Mus musculus Ndufa2 (NADH dehydrogenase [ubiquinone] 1 alpha subcomplex subunit 2) [Q9CQ75] (entries 1 to 218 of 436)

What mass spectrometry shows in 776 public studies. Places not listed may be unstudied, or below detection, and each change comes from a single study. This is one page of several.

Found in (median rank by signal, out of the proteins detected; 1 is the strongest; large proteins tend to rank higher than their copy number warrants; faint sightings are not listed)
• intestinal crypts | #59 of 4100 (1 study)
• right ventricle | #190 of 4800 (4 studies, 110 to 510)
• gastric epithelial cells | #180 of 4400 (1 study)
• muscle-tendon junction | #170 of 3400 (1 study)
• left ventricle | #200 of 4700 (6 studies, 86 to 600)
• heart | #210 of 3400 (37 studies, middle half 150 to 290)
• kidney tubules | #300 of 6100 (2 studies, 280 to 310)
• extensor digitorum longus muscle | #230 of 3400 (2 studies, 170 to 280)
• left atrium | #280 of 5300 (2 studies, 260 to 310)
• skeletal muscle fibers | #160 of 1500 (3 studies, 94 to 180)
• dentate gyrus | #260 of 3800 (2 studies, 76 to 450)
• brown adipose tissue | #270 of 3800 (12 studies, middle half 160 to 670)
• Purkinje cells | #220 of 2600 (1 study)
• heart infarct border zone | #240 of 2900 (1 study)
• soleus muscle | #240 of 2700 (9 studies, middle half 230 to 300)
• olfactory bulb | #280 of 3600 (1 study)
• right atrium | #350 of 5500 (2 studies, 300 to 400)
• gastrocnemius muscle | #270 of 3100 (6 studies, 140 to 460)
• tibialis anterior muscle | #220 of 1900 (4 studies, 130 to 340)
• skeletal muscle | #290 of 3200 (17 studies, middle half 240 to 500)
• adipose tissue | #420 of 6500 (1 study)
• primary hepatocytes | #390 of 4900 (2 studies, 300 to 480)
• heart left ventricle | #280 of 2500 (8 studies, middle half 250 to 380)
• muscle | #350 of 3500 (2 studies, 310 to 390)
• hepatocytes | #390 of 3600 (6 studies, 220 to 1700)
• triceps brachii muscle | #330 of 2000 (1 study)
• hippocampal CA pyramidal cell layer | #450 of 3800 (1 study)
• flexor digitorum brevis muscle | #300 of 1700 (1 study)
• type II pneumocytes | #310 of 1600 (1 study)
• cardiac outflow tract | #610 of 6200 (1 study)
• pancreatic islets | #600 of 5900 (5 studies, 380 to 1700)
• astrocytes | #640 of 6800 (2 studies, 150 to 1100)
• intestinal epithelial cells | #680 of 7300 (1 study)
• brain endothelial cells | #530 of 4300 (5 studies, 480 to 1200)
• brainstem | #570 of 5000 (2 studies, 450 to 680)
• motor cortex | #370 of 2100 (1 study)
• cortex | #530 of 4200 (3 studies, 380 to 710)
• hematopoietic progenitor cells | #670 of 6600 (1 study)
• spinal cord | #480 of 3300 (6 studies, 420 to 940)
• frontal cortex | #440 of 2800 (2 studies, 310 to 580)
• striatum | #580 of 4500 (9 studies, middle half 440 to 750)
• pancreas | #740 of 7400 (2 studies, 680 to 820)
• cerebellum | #510 of 3400 (11 studies, middle half 430 to 730)
• cerebral cortex | #590 of 4500 (15 studies, middle half 510 to 910)
• hypothalamus | #550 of 3900 (9 studies, middle half 480 to 580)
• splenic red pulp macrophages | #720 of 6400 (1 study)
• kidney | #630 of 4600 (27 studies, middle half 440 to 1000)
• glomerulus | #610 of 4200 (5 studies, 380 to 1500)
• small intestine | #800 of 6900 (1 study)
• subcutaneous white adipose tissue | #760 of 6100 (3 studies, 690 to 2400)
• dentate gyrus granule cell layer | #590 of 3700 (1 study)
• cecal submucosal edema | #440 of 2100 (1 study)
• circle of Willis | #620 of 4000 (1 study)
• gonadal white adipocytes | #870 of 7600 (1 study)
• quadriceps muscle | #560 of 3100 (3 studies, 390 to 630)
• corpus callosum | #720 of 5100 (2 studies, 640 to 790)
• thalamus | #940 of 8800 (1 study)
• cultured hippocampal neurons | #680 of 4400 (1 study)
• hepatoma cells | #980 of 8600 (1 study)
• small intestine epithelium | #700 of 4200 (2 studies, 660 to 730)
• brain | #760 of 5000 (42 studies, middle half 520 to 1000)
• hippocampus | #690 of 4100 (44 studies, middle half 460 to 920)
• immortalized bone marrow-derived macrophages | #710 of 4200 (4 studies, 560 to 2300)
• J774A.1 cells | #870 of 5900 (1 study)
• cardiomyocytes | #450 of 1600 (4 studies, 260 to 1100)
• prostate | #630 of 3100 (2 studies, 630 to 640)
• epididymal white adipose tissue | #820 of 4800 (5 studies, 590 to 1600)
• back skin dermis | #510 of 1900 (1 study)
• blood basophils | #740 of 3700 (1 study)
• Neuro-2a cells | #880 of 5200 (4 studies, 600 to 1100)
• distal colon | #940 of 6000 (1 study)
• 3T3-L1 adipocytes | #580 of 2200 (1 study)
• neuroblastoma tumor | #1100 of 8200 (2 studies, 1100 to 1200)
• proximal colon | #980 of 5900 (1 study)
• diaphragm | #1000 of 6100 (1 study)
• stomach | #1100 of 7700 (3 studies, 550 to 2800)
• ear dermis | #590 of 2000 (1 study)
• sperm | #860 of 4200 (3 studies, 800 to 1100)
• cortical cultures (Mus musculus with Human alphaherpesvirus 1) | #850 of 4100 (1 study)
• ventral tegmental area | #760 of 3200 (1 study)
• subcutaneous adipose tissue | #1000 of 6200 (2 studies, 610 to 1500)
• liver | #920 of 4800 (88 studies, middle half 660 to 1300)
• intestine | #1000 of 6000 (4 studies, 450 to 1800)
• leukemia stem cells | #1100 of 6100 (2 studies, 840 to 1300)
• fetal liver HSPCs | #830 of 3800 (1 study)
• microglia | #1100 of 6100 (8 studies, middle half 820 to 1300)
• pancreatic epithelial cells | #1000 of 5400 (1 study)
• visceral adipose tissue | #1100 of 6300 (2 studies, 820 to 1400)
• retina | #770 of 3100 (15 studies, middle half 510 to 990)
• peritoneal macrophages | #1100 of 6800 (1 study)
• colon enterocytes | #540 of 1500 (1 study)
• colon absorptive progenitor cells | #570 of 1600 (1 study)
• MH22a cells | #1100 of 6300 (1 study)
• Paneth cells | #950 of 4600 (1 study)
• cortical cultures | #920 of 4200 (1 study)
• submandibular gland | #880 of 3900 (1 study)
• Hepa 1-6 cells | #1100 of 6100 (2 studies, 570 to 1600)
• dorsal root ganglion | #1300 of 7900 (3 studies, 1100 to 2100)
• Paneth cells (Mus musculus with Salmonella enterica) | #970 of 4600 (1 study)
• neural retina | #1100 of 6200 (2 studies, 680 to 1600)
• spinal cord stem cell cultures | #1000 of 4900 (1 study)
• pancreatic cancer cells | #1200 of 7100 (1 study)
• colon epithelium (Mus musculus with Citrobacter rodentium) | #1200 of 6300 (1 study)
• aorta | #780 of 2800 (6 studies, 500 to 1000)
• colon crypt stem cells | #600 of 1600 (1 study)
• blood progenitor cells | #1400 of 8300 (1 study)
• CD4+ T cells | #1200 of 6600 (8 studies, middle half 1100 to 1600)
• prefrontal cortex | #1100 of 5600 (4 studies, 920 to 1500)
• intestinal organoids | #1000 of 4600 (3 studies, 420 to 1200)
• BV-2 cells | #1200 of 6000 (3 studies, 1000 to 3500)
• mixed forebrain culture | #880 of 3300 (1 study)
• jejunum | #1100 of 5400 (3 studies, 820 to 1200)
• kidney cortex | #640 of 1700 (1 study)
• back skin | #950 of 3600 (1 study)
• thoracic aorta | #1400 of 7900 (1 study)
• γδT17 cells | #1300 of 6100 (1 study)
• colon epithelial cells | #1200 of 5800 (4 studies, 390 to 3600)
• thymus | #1400 of 7800 (3 studies, 680 to 1600)
• primary myoblasts | #1200 of 5000 (2 studies, 900 to 1400)
• colon | #960 of 3400 (11 studies, middle half 780 to 1200)
• bone marrow-derived dendritic cells | #830 of 2600 (1 study)
• C2C12 myotubes | #1000 of 3800 (3 studies, 280 to 1300)
• liver-recruited macrophages | #1100 of 4600 (1 study)
• oocytes | #890 of 2800 (4 studies, 530 to 1200)
• pluripotent stem cells | #1400 of 7000 (1 study)
• ileum | #1300 of 6100 (1 study)
• RAW264.7 cells | #1200 of 4900 (5 studies, 660 to 1900)
• BMA3.1A7 cells | #1300 of 5500 (1 study)
• late 2-cell embryo | #1200 of 5200 (2 studies, 1000 to 1500)
• tendon | #930 of 3000 (2 studies, 410 to 1500)
• bone marrow-derived dendritic cells (Mus musculus with Murine coronavirus) | #870 of 2600 (1 study)
• MIN6 cells | #1300 of 5600 (2 studies, 800 to 1800)
• cultured microglia | #1400 of 7000 (1 study)
• cortical neurons | #1300 of 5200 (8 studies, middle half 1100 to 2200)
• late 1-cell embryo | #1300 of 5200 (2 studies, 960 to 1600)
• cortical GFP-negative cells | #1100 of 3900 (2 studies)
• embryonic cerebral cortex | #1400 of 6200 (2 studies)
• round spermatids | #1400 of 6100 (2 studies)
• N9 microglia | #1400 of 6300 (1 study)
• sublingual gland | #1100 of 3900 (1 study)
• cone photoreceptors | #620 of 1100 (1 study)
• calvarial osteoblasts | #1300 of 4800 (1 study)
• T cells | #1500 of 6100 (3 studies, 1100 to 1700)
• MII oocytes | #1400 of 5200 (2 studies, 1100 to 1700)
• cortical projection neurons | #720 of 1400 (1 study)
• CGR8 cells | #1500 of 6000 (1 study)
• CD8+ T cells | #1600 of 6700 (12 studies, middle half 1200 to 2500)
• cecum | #1200 of 4200 (1 study)
• pelvis | #1500 of 6100 (1 study)
• ovary | #1600 of 6900 (2 studies, 1200 to 2000)
• hippocampal neurons | #1700 of 7300 (2 studies, 950 to 2400)
• embryonic fibroblasts | #1600 of 6400 (21 studies, middle half 1300 to 1900)
• spinal cord macrophages | #1800 of 8400 (1 study)
• trachea | #700 of 1300 (1 study)
• mast cells | #1600 of 6600 (1 study)
• rectus femoris muscle | #1000 of 2700 (1 study)
• osteoclasts | #1200 of 3400 (1 study)
• femur | #1600 of 6200 (1 study)
• colon secretory progenitor cells | #680 of 1100 (1 study)
• marginal zone B cells | #1400 of 4900 (1 study)
• sciatic nerve | #1700 of 6700 (4 studies, 1200 to 2100)
• splenic marginal zone B cells | #1400 of 4900 (1 study)
• calvaria | #1400 of 4600 (1 study)
• morula | #1400 of 4300 (2 studies, 890 to 1800)
• bone marrow-derived macrophages | #1600 of 6200 (8 studies, middle half 1300 to 2400)
• bone marrow | #1400 of 4400 (4 studies, 1200 to 3600)
• skin | #1500 of 5500 (2 studies, 1400 to 1700)
• GT1-7 cells | #1300 of 3700 (1 study)
• forearm bone | #1700 of 6400 (1 study)
• bone marrow inflammatory monocytes | #1700 of 6700 (1 study)
• spinal cord neural stem cells | #1500 of 5400 (1 study)
• cortico-hippocampal neurons | #1300 of 3800 (1 study)
• inhibitory forebrain neurons | #1300 of 3800 (1 study)
• lung | #1600 of 5800 (15 studies, middle half 1500 to 2200)
• Hoxb8-derived macrophages | #1600 of 5100 (2 studies, 890 to 2200)
• small cell lung cancer cells | #1700 of 5700 (1 study)
• EpH4 cells | #930 of 1800 (1 study)
• cortical astrocytes | #1800 of 6500 (1 study)
• lymph node T cells | #1900 of 7000 (1 study)
• testis | #1700 of 5200 (9 studies, middle half 1400 to 2100)
• mIMCD-3 cells | #1700 of 5100 (2 studies, 1300 to 2000)
• fibroblasts | #1900 of 6400 (2 studies, 1800 to 2000)
• hippocampal slice culture | #990 of 1800 (1 study)
• kidney medullary cells | #1500 of 4200 (1 study)
• Y1 cells | #1400 of 3400 (1 study)
• peritoneal exudate cells | #1600 of 4700 (1 study)
• macrophages | #1800 of 5500 (2 studies, 1100 to 2500)
• pancreatic ductal adenocarcinoma xenograft (Homo sapiens with Mus musculus) | #1300 of 2800 (1 study)
• IMG microglial cells | #2200 of 7700 (2 studies, 1700 to 2600)
• peritoneal mast cells | #1700 of 4700 (1 study)
• natural killer cells | #1700 of 4600 (2 studies, 860 to 2500)
• hippocampal graft (Homo sapiens with Mus musculus) | #2200 of 7600 (1 study)
• B16-F10 cells | #2100 of 7400 (1 study)
• neural stem cells | #1500 of 3700 (4 studies, 980 to 2000)
• gonadal adipose tissue | #2000 of 6400 (1 study)
• MEF cells | #1800 of 5100 (1 study)
• lung neutrophils | #1600 of 3800 (1 study)
• AML12 cells | #1600 of 4100 (3 studies, 1500 to 1700)
• spermatogonia | #2000 of 5900 (2 studies, 1600 to 2400)
• lung tumor | #1800 of 5000 (2 studies, 1800 to 1900)
• lens fiber cells | #1300 of 2400 (1 study)
• Ba/F3 cells | #1900 of 5300 (2 studies, 1500 to 2300)
• spleen | #2100 of 6600 (11 studies, middle half 1200 to 2300)
• reticulocytes | #1200 of 1900 (1 study)
• medial prefrontal cortex | #1300 of 2400 (1 study)
• NSC-34 cells | #2100 of 6300 (1 study)
• embryo | #2000 of 5400 (2 studies, 1300 to 2700)
• RIL-175 cells | #1200 of 1900 (1 study)
• forebrain | #1900 of 4700 (2 studies, 1100 to 2700)
• spleen B cells | #2100 of 5900 (2 studies, 2100 to 2200)
• embryonic stem cells | #1900 of 4900 (22 studies, middle half 1300 to 2600)
• muscle stem cells | #2100 of 5900 (2 studies, 780 to 3500)
• immortalized macrophages | #1600 of 3400 (2 studies, 940 to 2300)
• Hoxb8 progenitor cells | #1900 of 4800 (1 study)
• kidney (Mus musculus with Mouse kidney parvovirus) | #1300 of 2100 (1 study)
• head | #2200 of 5800 (1 study)
• preCFU-E bone marrow progenitors | #1900 of 4400 (1 study)
• preosteoclasts | #2100 of 5600 (1 study)